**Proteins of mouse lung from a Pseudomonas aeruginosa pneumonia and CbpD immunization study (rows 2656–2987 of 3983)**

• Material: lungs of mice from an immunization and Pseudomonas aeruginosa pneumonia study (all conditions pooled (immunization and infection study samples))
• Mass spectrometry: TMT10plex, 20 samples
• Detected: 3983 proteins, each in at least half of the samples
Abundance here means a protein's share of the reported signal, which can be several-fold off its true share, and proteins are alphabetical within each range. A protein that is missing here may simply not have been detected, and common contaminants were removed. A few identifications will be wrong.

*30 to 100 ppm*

| symbol | accession |
| --- | --- |
| Aarsd1 | Q3THG9 |
| Acot1 | O55137 |
| Ap1s1 | P61967 |
| Apoc1 | P34928 |
| Arg2 | O08691 |
| Arl6 | O88848 |
| Asap1 | Q9QWY8 |
| Atp5mf | P56135 |
| Atxn10 | P28658 |
| Baiap2l1 | Q9DBJ3 |
| Bcl10 | Q9Z0H7 |
| Bod1l | E9Q6J5 |
| Carmil1 | Q6EDY6 |
| Ccar1 | Q8CH18 |
| Ccs | Q9WU84 |
| Cdc123 | Q8CII2 |
| Cdc42bpb | Q7TT50 |
| Cds2 | Q99L43 |
| Ces2e | Q8BK48 |
| Cetn2/Cetn1 | Q9R1K9 |
| Chkb | O55229 |
| Cisd1 | Q91WS0 |
| Cldn5 | O54942 |
| Clpp | O88696 |
| Cluh | Q5SW19 |
| Coasy | Q9DBL7 |
| Creb1/Atf1 | Q01147 |
| Cyb5r1 | Q9DB73 |
| Dhrs1 | Q99L04 |
| Dis3l2 | Q8CI75 |
| Ece1 | Q4PZA2 |
| Eefsec | Q9JHW4 |
| Eif2b1 | Q99LC8 |
| Eif2b3 | B1AUN2 |
| Elmo1 | Q8BPU7 |
| Eps8l1 | Q8R5F8 |
| Evl | P70429 |
| Fgr | P14234 |
| Fis1 | Q9CQ92 |
| Gabarapl1 | Q8R3R8 |
| Gak | Q99KY4 |
| Gcdh | Q60759 |
| Gdpgp1 | Q3TLS3 |
| Gga1 | Q8R0H9 |
| H2az2/H2az1 | Q3THW5 |
| Hdac6 | Q9Z2V5 |
| Hgfac | Q9R098 |
| Hnmt | Q91VF2 |
| Hspa13 | Q8BM72 |
| Ifit2 | Q64112 |
| Ighv8-8 | A0A0A6YXQ0 |
| Ighv9-1 | A0A075B5S1 |
| Igkv5-39 | A0A075B5M7 |
| Ipo9 | Q91YE6 |
| Khdrbs1 | Q60749 |
| Kif13a | Q9EQW7 |
| Larp7 | Q05CL8 |
| Lbp | Q61805 |
| Lin7c | O88952 |
| Llgl1 | Q80Y17 |
| Lypla2 | Q9WTL7 |
| Lyrm4 | Q8K215 |
| Map6 | Q7TSJ2 |
| Masp2 | Q91WP0 |
| Mcm3 | P25206 |
| Mcm5 | P49718 |
| Mia3 | Q8BI84 |
| Mlec | Q6ZQI3 |
| Mndal | D0QMC3 |
| Mtmr9 | Q9Z2D0 |
| Mybph | P70402 |
| Nagk | Q9QZ08 |
| Naglu | O88325 |
| Ndufa8 | Q9DCJ5 |
| Nedd8 | P29595 |
| Nek9 | Q8K1R7 |
| Nfib | P97863 |
| Nhlrc3 | Q8CCH2 |
| Nop16 | Q9CPT5 |
| Nudt16l1 | Q8VHN8 |
| Nup214 | Q80U93 |
| Nup54 | Q8BTS4 |
| Opa1 | P58281 |
| Oxsm | Q9D404 |
| P06344 | P06344 |
| Parvg | Q9ERD8 |
| Pcyt1a | P49586 |
| Pde12 | Q3TIU4 |
| Pdlim7 | Q3TJD7 |
| Pf4 | Q9Z126 |
| Pgghg | Q8BP56 |
| Phf5a | P83870 |
| Pigr | O70570 |
| Pnn | O35691 |
| Ppfibp1 | Q8C8U0 |
| Ppip5k2 | Q6ZQB6 |
| Pstpip1 | P97814 |
| Pus7 | Q91VU7 |
| Qrich1 | Q3UA37 |
| Rabif | Q91X96 |
| Rala | P63321 |
| Ralb | Q9JIW9 |
| Ranbp2 | Q9ERU9 |
| Rbm28 | Q8CGC6 |
| Rbm42 | Q91V81 |
| Ripk1 | Q60855 |
| Rnaseh2a | Q9CWY8 |
| Rnf214 | Q8BFU3 |
| Rraga/Rragb | Q80X95 |
| RtcA | Q9D7H3 |
| Scgb1a1 | Q06318 |
| Sec62 | Q8BU14 |
| Selenoo | Q9DBC0 |
| Serpina3i | D3Z450 |
| Shfl | Q8CAK3 |
| Snf8 | Q9CZ28 |
| Snrpg | P62309 |
| Snx18 | Q91ZR2 |
| Srp72 | F8VQC1 |
| Srrm2 | Q8BTI8 |
| Synpo2 | Q91YE8 |
| Tigar | Q8BZA9 |
| Tm9sf2 | P58021 |
| Tmcc2 | Q80W04 |
| Tmtc3 | Q8BRH0 |
| Tnc | Q80YX1 |
| Tnik | P83510 |
| Tnnc1 | P19123 |
| Trap1 | Q9CQN1 |
| Tsc22d4 | Q9EQN3 |
| Tspan9 | Q8BJU2 |
| Tubb4a | Q9D6F9 |
| U2af1/U2af1l4 | Q9D883 |
| Uroc1 | Q8VC12 |

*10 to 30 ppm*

| gene | accession |
| --- | --- |
| Acad8 | Q9D7B6 |
| Acot8 | P58137 |
| Acss3 | Q14DH7 |
| Afap1l1 | Q8BZI0 |
| Agap3/Agap1 | Q8VHH5 |
| Aip | O08915 |
| Alox5 | P48999 |
| Amacr | O09174 |
| Ap1s2 | Q9DB50 |
| Arg1 | Q61176 |
| Arpp19 | P56212 |
| Ash2l | Q91X20 |
| Atp5f1e | P56382 |
| Atp6v1g1 | Q9CR51 |
| Baiap2 | Q8BKX1 |
| Basp1 | Q91XV3 |
| Bckdhb | Q6P3A8 |
| Bid | P70444 |
| Brcc3 | P46737 |
| Bzw2 | Q91VK1 |
| Camkk2 | Q8C078 |
| Ccdc22 | Q9JIG7 |
| Ccdc9 | Q8VC31 |
| Cd200 | O54901 |
| Cd9 | P40240 |
| Cdkn1b | P46414 |
| Cfap20 | Q8BTU1 |
| Cfhr1 | Q61406 |
| Chp1 | P61022 |
| Ckap5 | A2AGT5 |
| Clec3b | P43025 |
| Clic6 | Q8BHB9 |
| Cnbp | P53996 |
| Col12a1 | Q60847 |
| Cpt1a | P97742 |
| Creld2 | Q9CYA0 |
| Csrp2 | P97314 |
| Ctdp1 | Q7TSG2 |
| Cth | Q8VCN5 |
| Cyp2d22 | Q9JKY7 |
| Dguok | Q9QX60 |
| Dhx29 | Q6PGC1 |
| Dock11 | A2AF47 |
| Drg1 | P32233 |
| Eif4e | P63073 |
| Eloc | P83940 |
| Engase | Q8BX80 |
| Epb41l5 | Q8BGS1 |
| Epdr1 | Q99M71 |
| Ethe1 | Q9DCM0 |
| Exosc2 | Q8VBV3 |
| Exosc7 | Q9D0M0 |
| F11r | O88792 |
| Faf1 | P54731 |
| Fam162a | Q9D6U8 |
| Flt1 | P35969 |
| Fmnl2 | A2APV2 |
| Fmo5 | P97872 |
| Fnbp1l | Q8K012 |
| Fto | Q8BGW1 |
| Gab1 | Q9QYY0 |
| Galnt2 | Q6PB93 |
| Gas7 | Q60780 |
| Gatm | Q9D964 |
| Gca | Q8VC88 |
| Gcn1 | E9PVA8 |
| Ggps1 | Q9WTN0 |
| Gnl1 | P36916 |
| Gpm6b | P35803 |
| Grsf1 | Q8C5Q4 |
| Hmgb3 | O54879 |
| Hnrnph3 | D3Z3N4 |
| Htra2 | Q9JIY5 |
| Icam2 | P35330 |
| Ifi207 | E9Q3L4 |
| Ifih1 | Q8R5F7 |
| Ighv5-16 | A0A075B5R0 |
| Ighv5-17 | A0A075B5R1 |
| Igkv19-93 | A0A075B6D5 |
| Igkv8-19 | A0A140T8M4 |
| Igkv8-24 | A0A140T8P5 |
| Impa2 | Q91UZ5 |
| Inpp5k | Q8C5L6 |
| Isoc2a | P85094 |
| Itgal | P24063 |
| Iws1 | Q8C1D8 |
| Kctd10 | Q922M3 |
| Kiaa0513 | Q8R0A7 |
| Kif2a | P28740 |
| Lamc2 | Q61092 |
| Lcp2 | Q60787 |
| Lgals9 | O08573 |
| Lmod1 | Q8BVA4 |
| Lsm12 | Q9D0R8 |
| Lsm2 | O35900 |
| Mal2 | Q8BI08 |
| Map4k4 | P97820 |
| Masp1 | P98064 |
| Mavs | Q8VCF0 |
| Mcc | E9PWI3 |
| Mcm2 | P97310 |
| Me3 | Q8BMF3 |
| Mgst1 | Q91VS7 |
| Mpc2 | Q9D023 |
| Mri1 | Q9CQT1 |
| Msln | Q61468 |
| Mthfs | Q9D110 |
| Myadm | O35682 |
| Nadk | P58058 |
| Ndrg1 | Q62433 |
| Ndufa13 | Q9ERS2 |
| Ndufs2 | Q91WD5 |
| Necap2 | Q9D1J1 |
| Nipsnap1 | O55125 |
| Nop2 | Q922K7 |
| Nova2/Nova1 | A0A1W2P872 |
| Nub1 | P54729 |
| Nufip2 | Q5F2E7 |
| Oasl2 | Q9Z2F2 |
| Osbp | Q3B7Z2 |
| Pag1 | Q3U1F9 |
| Pank2/Pank1 | Q7M753 |
| Pcdhgc3 | Q91XX1 |
| Pdcl3 | Q8BVF2 |
| Pdhx | Q8BKZ9 |
| Pdk2 | Q9JK42 |
| Pdxdc1 | Q99K01 |
| Pecr | Q99MZ7 |
| Pfdn1 | Q9CWM4 |
| Pla2g15 | Q8VEB4 |
| Pofut1 | Q91ZW2 |
| Poldip2 | Q91VA6 |
| Polr2b | Q8CFI7 |
| Polr2g | P62488 |
| Ppat | Q8CIH9 |
| Ppfia3 | P60469 |
| Ppie | Q9QZH3 |
| Ppif | Q99KR7 |
| Ppp1r8 | Q8R3G1 |
| Prcc | Q9EQC8 |
| Prkci | Q62074 |
| Prmt5 | Q8CIG8 |
| Prorsd1 | Q9D820 |
| Prpf31 | Q8CCF0 |
| Prpf38a | Q4FK66 |
| Psmg2 | Q9EST4 |
| Ptpre | P49446 |
| Pycr3 | Q9DCC4 |
| Pyhin1/Ifi214 | Q8BV49 |
| Rab9a | Q9R0M6 |
| Rbm39 | Q8VH51 |
| Reps2 | Q80XA6 |
| Rnaseh2b | Q80ZV0 |
| Rnaset2b/Rnaset2a | C0HKG6 |
| Rnf40 | Q3U319 |
| Rsad2 | Q8CBB9 |
| Samd9l | Q69Z37 |
| Scrib | Q80U72 |
| Sdc4 | O35988 |
| Sdsl | Q8R238 |
| Sec61a1/Sec61a2 | P61620 |
| Sh3bp1 | P55194 |
| Shmt1 | P50431 |
| Slc16a1 | P53986 |
| Slc2a3 | P32037 |
| Snap29 | Q9ERB0 |
| Snrpf | P62307 |
| Sp100/Csprs | O35892 |
| Sphk1 | Q8CI15 |
| Sra1 | Q80VJ2 |
| Srrm1 | Q52KI8 |
| Sumo2 | P61957 |
| Tbcc | Q8VCN9 |
| Tes | P47226 |
| Thg1l | Q9CY52 |
| Tial1 | P70318 |
| Timp2 | P25785 |
| Tmed9 | Q99KF1 |
| Tmem109 | Q3UBX0 |
| Tnpo1/Tnpo2 | Q8BFY9 |
| Tor1b | Q9ER41 |
| Trappc1 | Q5NCF2 |
| Trappc13 | Q3TIR1 |
| Tsfm | Q9CZR8 |
| Tsnax | Q9QZE7 |
| Tspo | P50637 |
| Txlng | Q8BHN1 |
| Ubap2 | Q91VX2 |
| Ube3a | O08759 |
| Ubl3 | Q9Z2M6 |
| Ugt1a6/Ugt1a9/Ugt1a2/… | Q64435 |
| Umps | P13439 |
| Vta1 | Q9CR26 |
| Wdr44 | Q6NVE8 |
| Wipi2 | Q80W47 |
| Xpo7 | Q9EPK7 |
| Zmat2 | Q9CPW7 |
| Znfx1 | Q8R151 |